== Akkermansia muciniphila Amuc_0803, Coagulation factor 5/8 type domain protein ==

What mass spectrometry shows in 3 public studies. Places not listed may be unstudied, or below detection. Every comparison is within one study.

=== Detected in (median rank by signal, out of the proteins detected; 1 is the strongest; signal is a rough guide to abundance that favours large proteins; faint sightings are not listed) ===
• cultured cells — #250 of 1100 (2 studies, 240 to 260)
• feces (Mus musculus with Bacteroides caecimuris with Akkermansia muciniphila) — #2200 of 3900 (1 study)

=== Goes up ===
• added Akkermansia muciniphila vs Bacteroides caecimuris alone, in control mice, in feces of gnotobiotic mice colonized with Bacteroides caecimuris: quantified only in wild type, +Akkermansia (n=6)
• added Akkermansia muciniphila vs Bacteroides caecimuris alone, in Hsp60-deleted mice, in feces of gnotobiotic mice colonized with Bacteroides caecimuris: quantified only in Hsp60 deletion, +Akkermansia (n=6)